Proteins of extracellular vesicles released by human COLO 205 colorectal cancer cells (1 to 233 of 2105)

COLO 205 is a human colorectal adenocarcinoma cell line. Extracellular vesicles were pelleted at 100,000 g from concentrated 18-hour conditioned medium, after a 20,000 g spin. These cells were the untreated controls in a study of lipopolysaccharide effects on colorectal cancer cell secretion.

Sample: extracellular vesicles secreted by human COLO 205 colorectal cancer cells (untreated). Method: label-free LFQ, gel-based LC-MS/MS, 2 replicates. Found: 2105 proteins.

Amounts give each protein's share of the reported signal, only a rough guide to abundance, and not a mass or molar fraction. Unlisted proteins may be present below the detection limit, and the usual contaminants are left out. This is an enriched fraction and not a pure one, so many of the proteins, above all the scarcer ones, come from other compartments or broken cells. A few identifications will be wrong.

1. H2AC14/H2AC12/H2AC18/… – Histone H2A type 1-J [6.1%]
2. ANXA2/ANXA2P2 – Annexin A2 [4.5%]
3. HSPA8 – Heat shock cognate 71 kDa protein [2.5%]
4. PDCD6IP – Programmed cell death 6-interacting protein [2.5%]
5. H3C15/H3-3A/H3-4/… – Histone H3.2 [2.3%]
6. H4C1 – Histone H4 [2.2%]
7. SDCBP – Syntenin-1 [2.1%]
8. GAPDH/GAPDHS – Glyceraldehyde-3-phosphate dehydrogenase [1.6%]
9. HSPA1A – Heat shock 70 kDa protein 1A/1B [1.3%]
10. PKM/PKLR – Pyruvate kinase PKM [1.3%]
11. ATP1A1 – Sodium/potassium-transporting ATPase subunit alpha-1 [1.1%]
12. AGRN – Agrin [1.1%]
13. CLTC – Clathrin heavy chain 1 [1.1%]
14. HSP90AB1/HSP90AB3P – Heat shock protein HSP 90-beta [1%]
15. ANXA4 – Annexin A4 [0.94%]
16. ENO1 – Alpha-enolase [0.93%]
17. MSN – Moesin [0.93%]
18. ANXA5 – Annexin A5 [0.92%]
19. ITGB4 – Integrin beta-4 [0.89%]
20. HSPG2 – Basement membrane-specific heparan sulfate proteoglycan core protein [0.89%]
21. ACTN4 – Alpha-actinin-4 [0.88%]
22. H2BC14/H2BC15/H2BC9/… – Histone H2B type 1-M [0.87%]
23. ITGA6 – Integrin alpha-6 [0.82%]
24. RPS27A/UBA52 – Ubiquitin-ribosomal protein eS31 fusion protein [0.79%]
25. CTNNA1/CTNNA3 – Catenin alpha-1 [0.76%]
26. ANXA1 – Annexin A1 [0.73%]
27. EEF1A1/EEF1A1P5 – Elongation factor 1-alpha 1 [0.72%]
28. FASN – Fatty acid synthase [0.69%]
29. SLC3A2 – Amino acid transporter heavy chain SLC3A2 [0.66%]
30. KRT18 – Keratin, type I cytoskeletal 18 [0.66%]
31. IST1 – IST1 homolog [0.63%]
32. EPCAM – Epithelial cell adhesion molecule [0.62%]
33. PRKDC – DNA-dependent protein kinase catalytic subunit [0.61%]
34. MYO1C – Unconventional myosin-Ic [0.6%]
35. LDHB/LDHC – L-lactate dehydrogenase B chain [0.57%]
36. LGALS3BP – Galectin-3-binding protein [0.56%]
37. ALDOA – Fructose-bisphosphate aldolase A [0.54%]
38. SLC1A5 – Neutral amino acid transporter B(0) [0.51%]
39. GNAI2/GNAT1/GNAT2/… – Guanine nucleotide-binding protein G(i) subunit alpha-2 [0.51%]
40. PGK1 – Phosphoglycerate kinase 1 [0.5%]
41. ITGA2 – Integrin alpha-2 [0.5%]
42. JUP – Junction plakoglobin [0.49%]
43. TUBB4B – Tubulin beta-4B chain [0.49%]
44. IQGAP1 – Ras GTPase-activating-like protein IQGAP1 [0.48%]
45. CTNND1 – Catenin delta-1 [0.45%]
46. LDHA – L-lactate dehydrogenase A chain [0.45%]
47. PLEC – Plectin [0.43%]
48. YWHAZ – 14-3-3 protein zeta/delta [0.42%]
49. ITGB1 – Integrin beta-1 [0.42%]
50. PTGFRN – Prostaglandin F2 receptor negative regulator [0.39%]
51. CSPG4 – Chondroitin sulfate proteoglycan 4 [0.39%]
52. FLNB – Filamin-B [0.39%]
53. GNB2/GNB4/GNB3 – Guanine nucleotide-binding protein G(I)/G(S)/G(T) subunit beta-2 [0.38%]
54. MYH9/ACIN1 – Myosin-9 [0.37%]
55. ANXA11 – Annexin A11 [0.36%]
56. FAT1 – Protocadherin Fat 1 [0.34%]
57. TPI1 – Triosephosphate isomerase [0.34%]
58. ALDH1A1/ALDH1A2 – Aldehyde dehydrogenase 1A1 [0.33%]
59. EEF2 – Elongation factor 2 [0.32%]
60. BSG – Basigin [0.31%]
61. CSE1L – Exportin-2 [0.31%]
62. LMNA – Prelamin-A/C [0.3%]
63. HLA-A – HLA class I histocompatibility antigen, A alpha chain [0.29%]
64. PYGB – Glycogen phosphorylase, brain form [0.29%]
65. GNB1 – Guanine nucleotide-binding protein G(I)/G(S)/G(T) subunit beta-1 [0.28%]
66. CD55 – Complement decay-accelerating factor [0.26%]
67. IGSF8 – Immunoglobulin superfamily member 8 [0.26%]
68. CEMIP – Cell migration-inducing and hyaluronan-binding protein [0.26%]
69. RPL10A – Large ribosomal subunit protein uL1 [0.25%]
70. HSP90AA1/HSP90AA2P/HSP90AA4P – Heat shock protein HSP 90-alpha [0.24%]
71. BROX – BRO1 domain-containing protein BROX [0.24%]
72. ACTA1/ACTC1/ACTG2/… – Actin, alpha skeletal muscle [0.24%]
73. ITGAV – Integrin alpha-V [0.23%]
74. RPS3A – Small ribosomal subunit protein eS1 [0.21%]
75. PRDX1 – Peroxiredoxin-1 [0.21%]
76. RPL7 – Large ribosomal subunit protein uL30 [0.2%]
77. ADAM10 – Disintegrin and metalloproteinase domain-containing protein 10 [0.2%]
78. H2BC21/H2BC3/H2BC17/… – Histone H2B type 2-E [0.2%]
79. ANXA3 – Annexin A3 [0.2%]
80. FLNA – Filamin-A [0.19%]
81. TSG101 – Tumor susceptibility gene 101 protein [0.19%]
82. SLC2A1 – Solute carrier family 2, facilitated glucose transporter member 1 [0.19%]
83. CD9 – CD9 antigen [0.19%]
84. NT5E – 5'-nucleotidase [0.19%]
85. MYH14 – Myosin-14 [0.19%]
86. RPL4 – Large ribosomal subunit protein uL4 [0.18%]
87. H1-4 – Histone H1.4 [0.18%]
88. FRAS1 – Extracellular matrix organizing protein FRAS1 [0.18%]
89. TKT – Transketolase [0.18%]
90. ATP1B1 – Sodium/potassium-transporting ATPase subunit beta-1 [0.18%]
91. SPTBN1 – Spectrin beta chain, non-erythrocytic 1 [0.18%]
92. GNAI3 – Guanine nucleotide-binding protein G(i) subunit alpha-3 [0.18%]
93. SPTAN1 – Spectrin alpha chain, non-erythrocytic 1 [0.17%]
94. GANAB – Neutral alpha-glucosidase AB [0.17%]
95. GNAS – Guanine nucleotide-binding protein G(s) subunit alpha isoforms short [0.17%]
96. LGALS4 – Galectin-4 [0.16%]
97. MYO6 – Unconventional myosin-VI [0.16%]
98. AHCYL1 – S-adenosylhomocysteine hydrolase-like protein 1 [0.16%]
99. EPHA2 – Ephrin type-A receptor 2 [0.16%]
100. EIF4A1 – Eukaryotic initiation factor 4A-I [0.16%]
101. SLC7A5 – Large neutral amino acids transporter small subunit 1 [0.16%]
102. HNRNPC/HNRNPCL1 – Heterogeneous nuclear ribonucleoproteins C1/C2 [0.16%]
103. SLC16A1 – Monocarboxylate transporter 1 [0.16%]
104. HNRNPU – Heterogeneous nuclear ribonucleoprotein U [0.16%]
105. RPL7A – Large ribosomal subunit protein eL8 [0.16%]
106. NIBAN2 – Protein Niban 2 [0.16%]
107. CTNNB1 – Catenin beta-1 [0.15%]
108. EZR – Ezrin [0.15%]
109. GPI – Glucose-6-phosphate isomerase [0.15%]
110. EEF1G – Elongation factor 1-gamma [0.15%]
111. RAC1 – Ras-related C3 botulinum toxin substrate 1 [0.15%]
112. STIP1 – Stress-induced-phosphoprotein 1 [0.15%]
113. EPRS1 – Bifunctional glutamate/proline--tRNA ligase [0.15%]
114. GSTP1 – Glutathione S-transferase P [0.15%]
115. CFL1 – Cofilin-1 [0.15%]
116. YWHAE – 14-3-3 protein epsilon [0.15%]
117. RPSA – Small ribosomal subunit protein uS2 [0.14%]
118. GDI2 – Rab GDP dissociation inhibitor beta [0.14%]
119. CLIC1 – Chloride intracellular channel protein 1 [0.14%]
120. CHMP2A – Charged multivesicular body protein 2a [0.14%]
121. AHCY – Adenosylhomocysteinase [0.14%]
122. PLSCR1 – Phospholipid scramblase 1 [0.14%]
123. LAMA5 – Laminin subunit alpha-5 [0.14%]
124. ITGB6 – Integrin beta-6 [0.14%]
125. RPS8 – Small ribosomal subunit protein eS8 [0.14%]
126. MVP – Major vault protein [0.14%]
127. RPL3/RPL3L – Large ribosomal subunit protein uL3 [0.14%]
128. RPS2 – Small ribosomal subunit protein uS5 [0.14%]
129. RAN – GTP-binding nuclear protein Ran [0.14%]
130. VPS4B – Vacuolar protein sorting-associated protein 4B [0.14%]
131. TCP1 – T-complex protein 1 subunit alpha [0.14%]
132. ROR1 – Inactive tyrosine-protein kinase transmembrane receptor ROR1 [0.14%]
133. DIP2B – Disco-interacting protein 2 homolog B [0.14%]
134. AHNAK – Neuroblast differentiation-associated protein AHNAK [0.14%]
135. WDR1 – WD repeat-containing protein 1 [0.14%]
136. HNRNPK – Heterogeneous nuclear ribonucleoprotein K [0.13%]
137. F11R – Junctional adhesion molecule A [0.13%]
138. SLC12A2/SLC12A1 – Solute carrier family 12 member 2 [0.13%]
139. PPIA/PPIAL4A/PPIAL4D – Peptidyl-prolyl cis-trans isomerase A [0.13%]
140. KPNB1 – Importin subunit beta-1 [0.13%]
141. TINAGL1 – Tubulointerstitial nephritis antigen-like [0.13%]
142. NCL – Nucleolin [0.12%]
143. MITD1 – MIT domain-containing protein 1 [0.12%, detected in 1 of 2]
144. G6PD – Glucose-6-phosphate 1-dehydrogenase [0.12%]
145. H1-5 – Histone H1.5 [0.12%]
146. LSR – Lipolysis-stimulated lipoprotein receptor [0.12%]
147. EHD4 – EH domain-containing protein 4 [0.12%]
148. PPP1CA – Serine/threonine-protein phosphatase PP1-alpha catalytic subunit [0.12%]
149. CD63 – CD63 antigen [0.11%]
150. SDC4 – Syndecan-4 [0.11%]
151. RPS3 – Small ribosomal subunit protein uS3 [0.11%]
152. UBA1 – Ubiquitin-like modifier-activating enzyme 1 [0.11%]
153. TUBB/TUBB8B – Tubulin beta chain [0.11%]
154. VCP – Transitional endoplasmic reticulum ATPase [0.11%]
155. VIL1/AVIL – Villin-1 [0.11%]
156. YWHAB – 14-3-3 protein beta/alpha [0.11%]
157. ST14 – Suppressor of tumorigenicity 14 protein [0.11%]
158. RPL5 – Large ribosomal subunit protein uL18 [0.11%]
159. TALDO1 – Transaldolase [0.11%]
160. MFGE8 – Lactadherin [0.11%]
161. PLSCR3 – Phospholipid scramblase 3 [0.11%]
162. RUVBL2 – RuvB-like 2 [0.1%]
163. SRC – Proto-oncogene tyrosine-protein kinase Src [0.1%]
164. CD82 – CD82 antigen [0.1%]
165. DYNC1H1 – Cytoplasmic dynein 1 heavy chain 1 [0.1%]
166. CCT8 – T-complex protein 1 subunit theta [0.1%]
167. YES1/FGR – Tyrosine-protein kinase Yes [0.1%]
168. NPM1 – Nucleophosmin [0.1%]
169. TFRC/TFR2 – Transferrin receptor protein 1 [0.1%]
170. CYFIP1 – Cytoplasmic FMR1-interacting protein 1 [0.099%]
171. PLXNB2 – Plexin-B2 [0.098%]
172. CHMP4B – Charged multivesicular body protein 4b [0.097%]
173. PDIA3 – Protein disulfide-isomerase A3 [0.096%]
174. TPM3 – Tropomyosin alpha-3 chain [0.096%]
175. HSPA5 – Endoplasmic reticulum chaperone BiP [0.096%]
176. IQGAP2 – Ras GTPase-activating-like protein IQGAP2 [0.095%]
177. AP2B1 – AP-2 complex subunit beta [0.094%]
178. GNAI1 – Guanine nucleotide-binding protein G(i) subunit alpha-1 [0.094%]
179. MET – Hepatocyte growth factor receptor [0.093%]
180. GLG1 – Golgi apparatus protein 1 [0.093%]
181. ITGA3 – Integrin alpha-3 [0.092%]
182. BGN – Biglycan [0.091%]
183. PPA1 – Inorganic pyrophosphatase [0.09%]
184. CCT3 – T-complex protein 1 subunit gamma [0.09%]
185. CCT2 – T-complex protein 1 subunit beta [0.09%]
186. FLOT1 – Flotillin-1 [0.089%]
187. YWHAG – 14-3-3 protein gamma [0.088%]
188. NQO1 – NAD(P)H dehydrogenase [quinone] 1 [0.088%]
189. SORD – Sorbitol dehydrogenase [0.088%]
190. UEVLD – Ubiquitin-conjugating enzyme E2 variant 3 [0.088%]
191. XRCC5 – X-ray repair cross-complementing protein 5 [0.087%]
192. RUVBL1 – RuvB-like 1 [0.086%]
193. ACACA – Acetyl-CoA carboxylase 1 [0.085%]
194. XRCC6 – X-ray repair cross-complementing protein 6 [0.085%]
195. ATIC – Bifunctional purine biosynthesis protein ATIC [0.084%]
196. EHD1 – EH domain-containing protein 1 [0.084%]
197. H2AC21 – Histone H2A type 2-B [0.083%, detected in 1 of 2]
198. AARS1 – Alanine--tRNA ligase, cytoplasmic [0.083%]
199. RPS4X – Small ribosomal subunit protein eS4, X isoform [0.082%]
200. RACK1 – Small ribosomal subunit protein RACK1 [0.081%]
201. MINK1 – Misshapen-like kinase 1 [0.081%]
202. ATP2B1/ATP2B2 – Plasma membrane calcium-transporting ATPase 1 [0.08%]
203. HNRNPA2B1 – Heterogeneous nuclear ribonucleoproteins A2/B1 [0.08%]
204. DNAJA1 – DnaJ homolog subfamily A member 1 [0.08%]
205. HSP90B1/HSP90B2P – Endoplasmin [0.08%]
206. CDH1 – Cadherin-1 [0.079%]
207. SPAST – Spastin [0.079%]
208. DPP4 – Dipeptidyl peptidase 4 [0.079%]
209. CLU – Clusterin [0.078%]
210. RPS6 – Small ribosomal subunit protein eS6 [0.078%, detected in 1 of 2]
211. DHX9 – ATP-dependent RNA helicase A [0.077%]
212. CLSTN1 – Calsyntenin-1 [0.077%]
213. PKP3 – Plakophilin-3 [0.077%]
214. GCNT3 – Beta-1,3-galactosyl-O-glycosyl-glycoprotein beta-1,6-N-acetylglucosaminyltransferase 3 [0.076%]
215. CCT4 – T-complex protein 1 subunit delta [0.075%]
216. CCT5 – T-complex protein 1 subunit epsilon [0.075%]
217. MMP7 – Matrilysin [0.075%]
218. LAMC1 – Laminin subunit gamma-1 [0.074%]
219. MTHFD1 – C-1-tetrahydrofolate synthase, cytoplasmic [0.074%]
220. BCAM – Basal cell adhesion molecule [0.073%]
221. HNRNPD – Heterogeneous nuclear ribonucleoprotein D0 [0.073%]
222. GSN/DNAI7 – Gelsolin [0.072%]
223. CKB – Creatine kinase B-type [0.072%]
224. RPL14 – Large ribosomal subunit protein eL14 [0.072%]
225. SND1 – Staphylococcal nuclease domain-containing protein 1 [0.072%]
226. RAP1B/RAP1BL – Ras-related protein Rap-1b [0.071%]
227. HNRNPA1 – Heterogeneous nuclear ribonucleoprotein A1 [0.07%]
228. HNRNPL – Heterogeneous nuclear ribonucleoprotein L [0.069%]
229. SPINT1 – Kunitz-type protease inhibitor 1 [0.069%]
230. CCT7 – T-complex protein 1 subunit eta [0.069%]
231. CAND1/CAND2 – Cullin-associated NEDD8-dissociated protein 1 [0.068%]
232. PROM1 – Prominin-1 [0.068%]
233. LAMB1 – Laminin subunit beta-1 [0.068%]

Vesicle-associated proteins rank high, including syntenin-1 (SDCBP), ALIX (PDCD6IP), annexins, integrins α6/β4/β1 and EpCAM. Core histones lead the list, which suggests that the high-speed pellet also collects chromatin or nucleosome material from dying cells, so it is not a pure exosome preparation.